Glutathione S-transferase P 1 (Gstp1), Mus musculus [P19157] (entries 1 to 230 of 460)

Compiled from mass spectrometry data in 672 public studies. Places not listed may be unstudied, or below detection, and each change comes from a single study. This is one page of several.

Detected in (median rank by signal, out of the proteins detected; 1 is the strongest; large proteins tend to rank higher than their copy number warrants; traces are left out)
pancreatic cancer organoids [#9 of 5100 (1 study)]
primary hepatocytes [#30 of 4900 (2 studies, 1 to 59)]
pancreas [#20 of 1800 (6 studies, 12 to 880)]
hepatocytes [#34 of 3900 (5 studies, 2 to 500)]
B16 cells [#46 of 5600 (1 study)]
Hepa 1-6 cells [#58 of 6100 (2 studies, 51 to 65)]
liver [#52 of 4500 (86 studies, middle half 11 to 120)]
C2C12 cells [#61 of 4900 (3 studies, 36 to 180)]
cancer-associated fibroblasts [#76 of 5500 (1 study)]
γδT17 cells [#84 of 6100 (1 study)]
rod photoreceptors [#39 of 1100 (1 study)]
3T3-L1 adipocytes [#66 of 3000 (1 study)]
lens [#72 of 3100 (2 studies, 49 to 96)]
rectus femoris muscle [#69 of 2700 (1 study)]
corpus callosum [#100 of 5100 (2 studies, 57 to 150)]
cone photoreceptors [#50 of 1100 (1 study)]
AML12 cells [#110 of 4100 (1 study)]
small cell lung cancer cells [#130 of 5700 (1 study)]
lens fiber cells [#84 of 2300 (1 study)]
hypothalamus [#140 of 6000 (7 studies, 61 to 380)]
large intestine [#170 of 7300 (1 study)]
intestinal organoids [#130 of 4600 (3 studies, 60 to 190)]
stomach [#180 of 7700 (3 studies, 67 to 280)]
colon [#120 of 3400 (9 studies, middle half 85 to 130)]
intestinal epithelial cells [#180 of 7300 (1 study)]
full-grown oocytes [#130 of 3400 (1 study)]
LLC cells [#170 of 5500 (1 study)]
astrocytes [#190 of 6800 (2 studies, 140 to 240)]
LM3 cells [#180 of 5800 (1 study)]
cortical cultures [#160 of 4200 (1 study)]
cortical cultures (Mus musculus with Human alphaherpesvirus 1) [#160 of 4100 (1 study)]
subcutaneous white adipose tissue [#190 of 6100 (3 studies, 90 to 300)]
lung [#200 of 6300 (13 studies, middle half 90 to 240)]
dentate gyrus granule cell layer [#150 of 3700 (1 study)]
MIN6 cells [#230 of 8300 (1 study)]
visceral adipose tissue [#200 of 6300 (2 studies, 100 to 310)]
epididymal white adipose tissue [#200 of 6200 (3 studies, 120 to 540)]
hippocampal CA pyramidal cell layer [#160 of 3800 (1 study)]
subcutaneous adipose tissue [#210 of 6200 (2 studies, 110 to 310)]
olfactory bulb [#190 of 4800 (2 studies)]
thymus [#240 of 7900 (2 studies, 160 to 330)]
aorta [#140 of 2800 (6 studies, 45 to 520)]
intestinal crypts [#180 of 4100 (1 study)]
cultured hippocampal neurons [#190 of 4400 (1 study)]
aortic root [#140 of 2400 (1 study)]
quadriceps muscle [#190 of 4200 (2 studies, 130 to 240)]
kidney (Mus musculus with Mouse kidney parvovirus) [#130 of 2100 (1 study)]
midbrain [#210 of 5100 (1 study)]
Paneth cells [#200 of 4600 (1 study)]
pancreatic epithelial cells [#220 of 5400 (1 study)]
striatum [#240 of 6500 (5 studies, 120 to 890)]
muscle-tendon junction [#180 of 3400 (1 study)]
natural killer cells [#210 of 4600 (2 studies, 170 to 240)]
seminal vesicle [#72 of 560 (1 study)]
frontal cortex [#200 of 4200 (3 studies, 160 to 270)]
small mesenteric artery [#100 of 1100 (1 study)]
gonadal adipose tissue [#250 of 6400 (1 study)]
gastrocnemius muscle [#150 of 2300 (8 studies, middle half 130 to 180)]
cerebellum [#220 of 4500 (10 studies, middle half 170 to 340)]
granulosa cells [#180 of 3200 (1 study)]
GT1-7 cells [#200 of 3700 (1 study)]
Paneth cells (Mus musculus with Salmonella enterica) [#220 of 4600 (1 study)]
muscle stem cells [#260 of 5900 (2 studies, 230 to 280)]
brainstem [#240 of 5000 (2 studies, 150 to 320)]
mIMCD-3 cells [#240 of 5100 (2 studies, 170 to 320)]
skeletal muscle [#200 of 3200 (15 studies, middle half 170 to 400)]
spleen [#280 of 6600 (11 studies, middle half 240 to 340)]
colonic mucus [#140 of 1500 (1 study)]
soleus muscle [#210 of 3500 (8 studies, middle half 160 to 250)]
intestine [#320 of 7600 (3 studies, 130 to 830)]
glomeruli [#370 of 9700 (1 study)]
colon crypt stem cells [#150 of 1600 (1 study)]
TtT/GF cells [#170 of 2000 (1 study)]
pancreatic islets [#350 of 8400 (3 studies, 190 to 1100)]
ovary [#320 of 6900 (2 studies, 200 to 430)]
sciatic nerve [#290 of 5500 (4 studies, 200 to 500)]
testis [#260 of 4400 (7 studies, 170 to 2300)]
colon absorptive progenitor cells [#160 of 1600 (1 study)]
hepatoma cells [#370 of 8600 (1 study)]
spinal cord [#230 of 3300 (5 studies, 150 to 340)]
CD8+ T cells [#320 of 6500 (11 studies, middle half 250 to 400)]
tibialis anterior muscle [#180 of 2000 (3 studies, 160 to 220)]
alveolar macrophages [#260 of 4000 (1 study)]
CLU177 cells [#260 of 4100 (1 study)]
oocytes and preimplantation embryos [#210 of 2600 (1 study)]
neuroblastoma tumor [#380 of 8200 (2 studies, 220 to 540)]
hippocampus [#270 of 4100 (32 studies, middle half 170 to 350)]
monocytic MDSCs [#180 of 1900 (1 study)]
muscle [#250 of 3500 (3 studies, 180 to 420)]
colon (Mus musculus with Citrobacter rodentium) [#290 of 4700 (1 study)]
extensor digitorum longus muscle [#250 of 3400 (2 studies, 220 to 280)]
bone marrow [#370 of 7600 (2 studies, 330 to 420)]
primary neurons [#410 of 9200 (1 study)]
left ventricle [#260 of 3600 (4 studies, 240 to 410)]
ML-1 cells [#370 of 7000 (1 study)]
right ventricle [#260 of 3500 (2 studies, 230 to 290)]
adipose tissue [#360 of 6500 (1 study)]
prostate [#250 of 3100 (2 studies, 230 to 270)]
colon enterocytes [#180 of 1500 (1 study)]
thoracic aorta [#300 of 4400 (2 studies, 130 to 480)]
bronchoalveolar lavage fluid [#200 of 1900 (2 studies, 83 to 320)]
microglia [#370 of 6000 (7 studies, 190 to 980)]
T cells [#320 of 4500 (2 studies, 240 to 410)]
retina [#270 of 3100 (13 studies, middle half 200 to 470)]
heart [#300 of 3700 (26 studies, middle half 260 to 440)]
brain [#360 of 5000 (28 studies, middle half 190 to 550)]
gonadal white adipocytes [#440 of 7600 (1 study)]
cerebral cortex [#360 of 5000 (6 studies, 170 to 810)]
cardiac endothelial cells [#240 of 2100 (1 study)]
cytotoxic T cells [#420 of 6700 (4 studies, 340 to 580)]
pancreatic cancer cells [#440 of 7100 (1 study)]
cortical GFP-negative cells [#320 of 3900 (2 studies, 270 to 380)]
oocytes [#230 of 2000 (6 studies, 65 to 1300)]
primary myoblasts [#400 of 6000 (1 study)]
nucleus accumbens [#300 of 3400 (2 studies, 50 to 560)]
activated B cells [#460 of 7800 (2 studies, 350 to 570)]
forepaw [#310 of 3500 (1 study)]
heart left ventricle [#370 of 5000 (3 studies, 190 to 2800)]
small intestine [#410 of 6000 (2 studies, 320 to 500)]
jejunum [#360 of 4500 (4 studies, 300 to 460)]
RIL-175 cells [#230 of 1900 (1 study)]
aortic arch [#240 of 1900 (2 studies, 200 to 270)]
muscle satellite cells [#280 of 2700 (1 study)]
cortical thymic epithelial cells [#290 of 2900 (1 study)]
BV-2 cells [#430 of 6000 (3 studies, 280 to 1000)]
kidney cortex [#230 of 1800 (1 study)]
preMegE bone marrow progenitors [#360 of 4200 (1 study)]
tendon [#300 of 3000 (2 studies, 250 to 360)]
kidney glomerulus [#520 of 8800 (1 study)]
kidney [#420 of 5700 (19 studies, middle half 310 to 700)]
late 2-cell embryo [#410 of 5200 (2 studies, 280 to 530)]
dentate gyrus [#350 of 3800 (2 studies, 230 to 460)]
hippocampal slice culture [#230 of 1700 (1 study)]
preCFU-E bone marrow progenitors [#380 of 4400 (1 study)]
colon epithelial cells [#440 of 5800 (4 studies, 290 to 2300)]
lung adenocarcinoma cells [#430 of 5500 (1 study)]
flexor digitorum brevis muscle [#240 of 1700 (1 study)]
MII oocytes [#420 of 5200 (3 studies, 230 to 640)]
pulmonary artery smooth muscle cells [#270 of 2200 (1 study)]
cardiac outflow tract [#460 of 6200 (1 study)]
colon tuft cells [#170 of 830 (1 study)]
somatosensory cortex [#96 of 250 (1 study)]
back skin [#360 of 3600 (1 study)]
Neuro-2a cells [#520 of 6900 (3 studies, 390 to 580)]
Pfa1 cells [#400 of 4100 (1 study)]
late 1-cell embryo [#460 of 5200 (2 studies, 300 to 610)]
liver-recruited macrophages [#440 of 4600 (1 study)]
embryonic fibroblasts [#470 of 5300 (16 studies, middle half 380 to 720)]
hippocampal neurons [#550 of 7300 (2 studies, 310 to 800)]
superior mesenteric artery [#320 of 2400 (1 study)]
pluripotent stem cells [#550 of 7000 (1 study)]
colon secretory progenitor cells [#220 of 1100 (1 study)]
alveolar type 2 cells [#400 of 3700 (1 study)]
NIH-3T3 cells [#390 of 3500 (6 studies, 210 to 1500)]
somites [#570 of 7500 (1 study)]
retinal progenitor cells [#460 of 4700 (1 study)]
cardiomyocytes [#280 of 1800 (3 studies, 260 to 340)]
C2C12 myotubes [#410 of 3800 (3 studies, 40 to 650)]
brown adipose tissue [#460 of 4700 (7 studies, 310 to 750)]
LSK hematopoietic stem and progenitor cells [#260 of 1500 (1 study)]
Purkinje cells [#350 of 2600 (1 study)]
gastruloids [#490 of 5000 (1 study)]
glomerulus [#540 of 6200 (4 studies, 180 to 1500)]
sperm [#470 of 4600 (2 studies, 270 to 680)]
Y1 cells [#410 of 3400 (1 study)]
anterior presomitic mesoderm [#620 of 7500 (1 study)]
middle cerebral artery [#240 of 1100 (1 study)]
spinal cord macrophages [#680 of 8400 (1 study)]
embryonic cerebral cortex [#600 of 6200 (2 studies, 260 to 930)]
T-cell blasts [#490 of 4100 (1 study)]
kidney abscess (Mus musculus with Staphylococcus aureus) [#360 of 2100 (1 study)]
blastocyst [#510 of 4300 (4 studies, 290 to 1100)]
thalamus [#740 of 8800 (1 study)]
posterior presomitic mesoderm [#710 of 7400 (1 study)]
abscess interface (Mus musculus with Staphylococcus aureus) [#390 of 2200 (1 study)]
Pfa1 embryonic fibroblasts [#370 of 1900 (1 study)]
reticulocytes [#390 of 2000 (1 study)]
ileum [#290 of 1100 (1 study)]
skin [#460 of 2700 (3 studies, 340 to 500)]
Renca cells [#270 of 920 (1 study)]
naive CD4+ T cells [#520 of 3500 (4 studies, 290 to 1900)]
embryonic stem cells [#650 of 5000 (23 studies, middle half 520 to 1100)]
blood plasma [#280 of 960 (5 studies, 220 to 750)]
AML cells [#700 of 5600 (1 study)]
blood basophils [#570 of 3700 (1 study)]
8-cell embryo [#540 of 3300 (2 studies, 400 to 670)]
leukemia stem cells [#740 of 6100 (2 studies, 470 to 1000)]
CGR8 cells [#740 of 6000 (1 study)]
PMJ2-R cells [#180 of 370 (1 study)]
4-cell embryo [#540 of 3100 (2 studies, 500 to 580)]
fibroblasts [#870 of 7900 (1 study)]
kidney tubules [#760 of 6100 (2 studies, 550 to 970)]
small intestine epithelium [#650 of 4200 (2 studies, 590 to 720)]
spermatogonia [#680 of 4600 (1 study)]
neural stem cells [#830 of 6500 (2 studies, 440 to 1200)]
ileum (Mus musculus with Schistosoma mansoni) [#340 of 1100 (1 study)]
cortical neurons [#730 of 4900 (5 studies, 250 to 910)]
diaphragm [#820 of 6100 (1 study)]
embryo head [#920 of 7400 (1 study)]
cerebrospinal fluid [#470 of 1900 (4 studies, 200 to 620)]
hepatocellular carcinoma tumor [#360 of 1100 (1 study)]
saliva [#580 of 2700 (1 study)]
tear fluid [#400 of 1300 (2 studies, 290 to 510)]
lung neutrophils [#710 of 4000 (2 studies, 650 to 770)]
Th2 cells [#970 of 7200 (2 studies, 860 to 1100)]
pancreatic beta cells [#600 of 2700 (2 studies, 550 to 650)]
blood plasma (Mus musculus with Candida albicans) [#250 of 450 (1 study)]
cortical astrocytes [#940 of 6500 (1 study)]
blood myeloid cells [#920 of 6000 (1 study)]
morula [#680 of 3300 (3 studies, 140 to 720)]
lacrimal gland [#480 of 1500 (1 study)]
cortex [#500 of 1600 (3 studies, 320 to 550)]
hematopoietic stem cells [#490 of 1500 (3 studies, 450 to 1400)]
NSC-34 cells [#1000 of 6300 (1 study)]
cortical neurons (Mus musculus with West Nile virus) [#890 of 4800 (1 study)]
immortalized macrophages [#900 of 4900 (1 study)]
MC3T3 cells [#290 of 480 (1 study)]
hippocampal graft (Homo sapiens with Mus musculus) [#1200 of 7600 (1 study)]
mast cells [#1100 of 6600 (1 study)]
blood serum [#430 of 950 (2 studies, 320 to 540)]
submandibular gland [#860 of 3900 (1 study)]
sublingual gland [#880 of 3900 (1 study)]
lung tumor-derived cells [#610 of 1800 (1 study)]
tenocytes [#1100 of 6200 (1 study)]
ascites [#600 of 1500 (2 studies, 560 to 630)]
dorsal root ganglion [#1300 of 6600 (2 studies, 570 to 2000)]
bone marrow-derived macrophages [#1300 of 6100 (9 studies, middle half 960 to 1700)]
lung endothelial cells [#490 of 900 (1 study)]
gastric epithelial cells [#1100 of 4400 (1 study)]
mammary xenograft tumor (Homo sapiens with Mus musculus) [#1500 of 8100 (1 study)]